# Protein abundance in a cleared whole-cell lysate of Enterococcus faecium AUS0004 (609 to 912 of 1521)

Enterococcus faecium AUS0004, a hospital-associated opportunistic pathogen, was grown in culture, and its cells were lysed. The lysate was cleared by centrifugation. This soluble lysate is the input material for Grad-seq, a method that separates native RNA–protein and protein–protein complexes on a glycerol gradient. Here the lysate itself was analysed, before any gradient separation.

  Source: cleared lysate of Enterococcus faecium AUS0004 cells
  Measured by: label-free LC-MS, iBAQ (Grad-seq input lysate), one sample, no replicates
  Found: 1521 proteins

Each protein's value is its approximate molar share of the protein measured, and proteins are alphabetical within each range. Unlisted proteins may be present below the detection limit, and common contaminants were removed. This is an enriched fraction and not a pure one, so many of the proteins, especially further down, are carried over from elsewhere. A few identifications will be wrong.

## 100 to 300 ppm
gene_name	protein
atpB	ATP synthase subunit C
cbiQ	cobalt transport family protein
coaD	Phosphopantetheine adenylyltransferase, CoaD
dfrD	Dihydrofolate reductase
dtd	D-tyrosyl-tRNA(Tyr) deacylase
EFAU004_00075	16S rRNA small subunit methyltransferase C
EFAU004_00082	ABC transporter permease protein
EFAU004_00134	peptide ABC transporter ATP-binding protein
EFAU004_00144	hypothetical protein
EFAU004_00196	maltose O-acetyltransferase
EFAU004_00252	IclR transcriptional regulator
EFAU004_00258	phosphomevalonate kinase
EFAU004_00261	deoxynucleoside kinase
EFAU004_00331	zinc-containing alcohol dehydrogenase
EFAU004_00383	DsrE/DsrF-like family protein
EFAU004_00400	Polysaccharide deacetylase
EFAU004_00454	hypothetical protein
EFAU004_00492	hypothetical protein
EFAU004_00524	DNA-binding response regulator
EFAU004_00530	nudix hydrolase, YffH family
EFAU004_00533	isochorismatase family protein
EFAU004_00538	Putative cysteine desulfurase
EFAU004_00553	transcriptional regulator, LysR family
EFAU004_00555	ArsC family protein
EFAU004_00618	HAD superfamily hydrolase
EFAU004_00650	HAD superfamily hydrolase
EFAU004_00656	exodeoxyribonuclease III
EFAU004_00665	NAD(P)H quinone oxidoreductase, PIG3 family
EFAU004_00756	hemolysin A
EFAU004_00772	alanine racemase
EFAU004_00782	DEAD-box ATP dependent DNA helicase
EFAU004_00797	hypothetical protein
EFAU004_00800	helix-turn-helix domain-containing protein
EFAU004_00895	bacterial extracellular solute-binding protein, family 3
EFAU004_00899	acetyltransferase, GNAT family
EFAU004_00905	hypothetical protein
EFAU004_00914	hypothetical protein
EFAU004_00917	hypothetical protein
EFAU004_00953	ABC transporter, ATP-binding protein
EFAU004_00958	fibronectin-binding protein A
EFAU004_00965	dihydroorotate dehydrogenase, electron transfer subunit
EFAU004_00970	uracil permease
EFAU004_00972	pseudouridine synthase, RluA family
EFAU004_00997	penicillin-binding protein 1A
EFAU004_01003	hypothetical protein
EFAU004_01031	Ribonuclease PH/Ham1 protein
EFAU004_01054	hypothetical protein
EFAU004_01070	hypothetical protein
EFAU004_01080	RNA methyltransferase, RsmD family
EFAU004_01128	hypothetical protein
EFAU004_01191	DegV family protein
EFAU004_01203	tetratricopeptide repeat protein
EFAU004_01217	16S rRNA pseudouridine synthase A
EFAU004_01224	hypothetical protein
EFAU004_01235	hypothetical protein
EFAU004_01244	phosphomethylpyrimidine kinase
EFAU004_01289	nucleic acid-binding protein
EFAU004_01297	HAD superfamily hydrolase
EFAU004_01299	Penicillin binding protein transpeptidase domain protein
EFAU004_01354	TrkA-C domain protein
EFAU004_01359	putative aminodeoxychorismate lyase
EFAU004_01377	O-Antigen polymerase
EFAU004_01381	glycosyl transferase group 1 family protein
EFAU004_01385	glycosyl transferase
EFAU004_01387	ABC transporter, ATP-binding protein
EFAU004_01400	Methionine aminopeptidase, type I
EFAU004_01515	foldase protein PrsA
EFAU004_01539	diacylglycerol kinase catalytic subunit
EFAU004_01561	sodium/dicarboxylate symporter family protein
EFAU004_01564	phosphoglycerate mutase 1
EFAU004_01577	shikimate kinase
EFAU004_01587	esterase
EFAU004_01656	ATP-dependent DNA helicase
EFAU004_01687	hypothetical protein
EFAU004_01788	SAM-dependent methyltransferase
EFAU004_01800	GAF domain-containing protein
EFAU004_01801	alpha-acetolactate decarboxylase
EFAU004_01802	acetolactate synthase
EFAU004_01881	response regulator receiver domain protein
EFAU004_01962	kinase, PfkB family
EFAU004_01995	KH domain-containing protein
EFAU004_02000	Putative phosphotransferase
EFAU004_02035	phosphate binding protein
EFAU004_02044	PTS system, cellobiose-specific IIB component
EFAU004_02047	transcriptional regulator, GntR family
EFAU004_02101	hypothetical protein
EFAU004_02108	recombination and DNA strand exchange inhibitor protein
EFAU004_02167	hypothetical protein
EFAU004_02202	Folylpolyglutamate synthase
EFAU004_02206	class V aminotransferase
EFAU004_02211	L-asparaginase
EFAU004_02222	general stress protein 13
EFAU004_02228	HAD superfamily hydrolase
EFAU004_02229	hypothetical protein
EFAU004_02275	hydrolase, NUDIX family
EFAU004_02293	Enterocin A Immunity
EFAU004_02301	Sua5/YciO/YrdC/YwlC family protein
EFAU004_02309	hypothetical protein
EFAU004_02333	3-carboxymuconate cyclase
EFAU004_02413	helix-turn-helix domain-containing protein
EFAU004_02454	L-serine dehydratase, iron-sulfur-dependent, alpha subunit
EFAU004_02484	MecA negative regulator of genetic competence
EFAU004_02628	hypothetical protein
EFAU004_02658	Integral membrane protein
EFAU004_02724	hypothetical protein
EFAU004_02842	pyridine nucleotide-disulfide family oxidoreductase
EFAU004_02847	peptidase, U32 family
EFAU004_02848	peptidase, U32 family
EFAU004_02858	ParB family chromosome partitioning protein
EFAU004_p1007	Sortase family
EFAU004_p1017	hypothetical protein
EFAU004_p1050	toxin-antitoxin system, antitoxin component
EFAU004_p1051	Plasmid encoded toxin, Txe/YoeB family
EFAU004_p2002	hypothetical protein
ermG	rRNA adenine N-6-methyltransferase
fhs2	Formate--tetrahydrofolate ligase
fur	transcriptional regulator, FUR family
hprK	HPr kinase/phosphorylase
ligA	DNA ligase, NAD-dependent
lytR	transcriptional regulator
mnmE	tRNA modification GTPase MnmE
mreC	rod shape-determining protein MreC
msrA	methionine sulfoxide reductase MsrA
murG	undecaprenyldiphospho-muramoylpentapeptide beta-N-acetylglucosaminyltransferase
mutS	DNA mismatch repair protein MutS
nrdR	transcriptional repressor NrdR
oppF	peptide ABC transporter ATP-binding protein
oxaA	putative stage III sporulation protein J
parC	DNA topoisomerase IV subunit A
parE	DNA topoisomerase IV subunit B
purB	Adenylosuccinate lyase
relA	GTP diphosphokinase
rlmN	ribosomal RNA large subunit methyltransferase N
rnc	ribonuclease III
rsmG	Ribosomal RNA small subunit methyltransferase G
sppA	signal peptide peptidase SppA
topA	DNA topoisomerase I
yabA	DNA replication initiation control protein YabA
yadG	ABC transporter, ATP-binding protein
yeaZ	universal bacterial protein YeaZ

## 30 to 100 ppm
gene	description
cbiO	cobalt import ATP-binding protein CbiO
cbiO_2	cobalt import ATP-binding protein CbiO 2
coaC	phosphopantothenoylcysteine decarboxylase
dltD	D-alanyl-lipoteichoic acid synthetase, DltD
EFAU004_00017	replicative DNA helicase
EFAU004_00025	pyruvate oxidase
EFAU004_00055	hypothetical protein
EFAU004_00140	chromosome partition protein SMC
EFAU004_00174	calcineurin-like phosphoesterase
EFAU004_00177	DNA mismatch repair protein
EFAU004_00180	GntR family transcriptional regulator
EFAU004_00184	TetR family dihydroxyacetone kinase regulator
EFAU004_00192	amino acid ABC transporter, permease protein
EFAU004_00197	transcriptional regulator
EFAU004_00257	Isopentenyl-diphosphate delta-isomerase
EFAU004_00260	mevalonate kinase
EFAU004_00272	thioesterase
EFAU004_00315	tRNA pseudouridine synthase A
EFAU004_00415	Transcriptional regulator, PadR family
EFAU004_00418	Urea transporter
EFAU004_00432	hypothetical protein
EFAU004_00433	SPFH domain / Band 7 family protein
EFAU004_00436	peptide ABC transporter permease/transmembrane protein
EFAU004_00443	LacI family sugar-binding transcriptional regulator
EFAU004_00444	isochorismatase family protein
EFAU004_00455	deoxynucleoside kinase
EFAU004_00469	dihydrodipicolinate reductase
EFAU004_00474	aromatic amino acid aminotransferase
EFAU004_00489	ABC transporter ATP-binding protein
EFAU004_00491	periplasmic solute binding protein
EFAU004_00499	arginine repressor protein
EFAU004_00577	type I restriction-modification system, M subunit
EFAU004_00598	sortase family protein
EFAU004_00606	putative lysine decarboxylase
EFAU004_00638	ABC transporter ATP-binding protein
EFAU004_00653	putative ATPase or kinase
EFAU004_00669	phosphopantothenate--cysteine ligase
EFAU004_00722	ABC transporter ATP-binding protein
EFAU004_00735	O-methyltransferase
EFAU004_00742	transcriptional antiterminator bglG:Sigma-54 factor
EFAU004_00747	hypothetical protein
EFAU004_00774	S4 domain protein
EFAU004_00795	hypothetical protein
EFAU004_00908	cation diffusion facilitator family transporter
EFAU004_00955	ABC transporter substrate binding protein
EFAU004_00960	carbonic anhydrase
EFAU004_00974	CBS domain pair protein
EFAU004_00977	cold shock domain-containing protein
EFAU004_00991	HD domain-containing protein
EFAU004_01000	DnaD and phage-associated domain protein
EFAU004_01021	x-Pro dipeptidyl-peptidase
EFAU004_01029	CBS domain pair protein
EFAU004_01035	putative adhesin/ABC transporter aspartate/glutamate-binding protein
EFAU004_01040	HxlR-like helix-turn-helix
EFAU004_01048	hypothetical protein
EFAU004_01065	Metallo-beta-lactamase superfamily protein
EFAU004_01066	phosphoglycerate mutase family protein
EFAU004_01068	cadmium-translocating P-type ATPase
EFAU004_01125	hypothetical protein
EFAU004_01127	serine-type D-Ala-D-Ala carboxypeptidase
EFAU004_01195	ABC transporter, ATP-binding protein
EFAU004_01199	tRNA nucleotidyltransferase/poly(A) polymerase family protein
EFAU004_01200	MazG nucleotide pyrophosphohydrolase domain protein
EFAU004_01209	LysM domain-containing protein
EFAU004_01225	hypothetical protein
EFAU004_01228	cation transporter E1-E2 family ATPase
EFAU004_01234	hypothetical protein
EFAU004_01242	calcium-translocating P-type ATPase, PMCA-type
EFAU004_01300	transcriptional regulator, RpiR family
EFAU004_01308	methyltransferase domain protein
EFAU004_01334	hypothetical protein
EFAU004_01355	LuxR family DNA-binding response regulator
EFAU004_01357	membrane protein
EFAU004_01379	glycosyl transferase
EFAU004_01535	hypothetical protein
EFAU004_01541	hypothetical protein
EFAU004_01543	hypothetical protein
EFAU004_01558	rhodanese-like domain protein
EFAU004_01563	phosphoglycolate phosphatase
EFAU004_01579	prephenate dehydrogenase
EFAU004_01647	Eco29kI restriction endonuclease
EFAU004_01651	Diacylglycerol kinase
EFAU004_01658	PTS system, fructose-specific IIABC component
EFAU004_01659	hexose kinase, 1-phosphofructokinase family protein
EFAU004_01667	hypothetical protein
EFAU004_01673	putative membrane protein
EFAU004_01756	periplasmic binding protein
EFAU004_01785	HI0933-like protein
EFAU004_01786	YbaK/ebsC protein
EFAU004_01793	response regulator receiver domain protein
EFAU004_01920	amino acid permease family protein
EFAU004_01924	GDSL-like lipase/acylhydrolase
EFAU004_01927	hypothetical protein
EFAU004_01974	glycosyl transferase group 1 family protein
EFAU004_01975	glycosyl transferase
EFAU004_01999	transcriptional regulator, Fur family
EFAU004_02016	glycosyl transferase
EFAU004_02065	ribonuclease R
EFAU004_02087	hydrolase, NUDIX family
EFAU004_02146	helix-turn-helix protein
EFAU004_02148	hypothetical protein
EFAU004_02195	ABC transporter, ATP-binding protein/permease
EFAU004_02196	ABC transporter ATP-binding protein/permease
EFAU004_02208	hypothetical protein
EFAU004_02218	ISEfa8, transposase
EFAU004_02240	DHHA1 domain protein
EFAU004_02289	putative glutamine ABC transporter ATP-binding protein
EFAU004_02290	amino acid ABC transporter permease
EFAU004_02307	methyltransferase domain protein
EFAU004_02308	signal peptidase I
EFAU004_02468	hypothetical protein
EFAU004_02470	phosphoglycerate mutase family protein
EFAU004_02477	GTP diphosphokinase
EFAU004_02486	HAD superfamily hydrolase
EFAU004_02498	Cytochrome P450
EFAU004_02519	adenine deaminase
EFAU004_02558	transcriptional regulator, GntR family
EFAU004_02589	ABC transporter, ATP-binding protein
EFAU004_02591	esterase
EFAU004_02609	ErfK/YbiS/YcfS/YnhG family protein
EFAU004_02620	Ribosomal RNA small subunit methyltransferase B
EFAU004_02654	ribonuclease III
EFAU004_02667	transcriptional regulator, PadR family
EFAU004_02680	Rrf2 family protein
EFAU004_02701	transcriptional regulator, GntR family
EFAU004_02732	hypothetical protein
EFAU004_02836	biotin-[acetyl-CoA-carboxylase] ligase
EFAU004_02853	histidine kinase
EFAU004_p1041	hypothetical protein
EFAU004_p1053	hypothetical protein
gcp	O-sialoglycoprotein endopeptidase
gidA	tRNA uridine 5-carboxymethylaminomethyl modification protein GidA
hflX	GTP-binding protein HflX
hslV	ATP-dependent protease HslVU, peptidase subunit
mobC	Bacterial mobilization protein C
mraW	S-adenosyl-methyltransferase MraW
msrB	peptide methionine sulfoxide reductase MsrB
mtsA	adhesion lipoprotein
murA1	UDP-N-acetylglucosamine 1-carboxyvinyltransferase
murI	Glutamate racemase
mutM	Formamidopyrimidine-DNA glycosylase
ndoA	toxin-antitoxin system, toxin component, MazF family
ntpC	V-type ATPase subunit C
ntpD	V-type ATP synthase subunit D
ntpG	V-type ATP synthase subunit G
perR	transcriptional regulator, Fur family
potA	Spermidine/putrescine import ATP-binding protein PotA
pstB2	phosphate ABC transporter, ATP-binding protein
recF_1	recombination protein F, RecF_1
repB	plasmid replication initiation protein
rho	transcription termination factor Rho
ribF	riboflavin biosynthesis protein RibF
rpsN	30S ribosomal protein S14
rsmE	16S ribosomal RNA methyltransferase RsmE
ruvA	Holliday junction DNA helicase RuvA
scrR	sucrose operon repressor ScrR
tdk	Thymidine kinase
traL	putative type IV conjugative transfer system protein TraL
trmB	tRNA (guanine-N(7)-)-methyltransferase
uvrA	excinuclease ABC subunit A
vanRB	DNA-binding response regulator VanRB
xseA	exodeoxyribonuclease VII large subunit
ylqF	ribosome biogenesis GTP-binding protein YlqF
yutG	phosphatidylglycerophosphatase A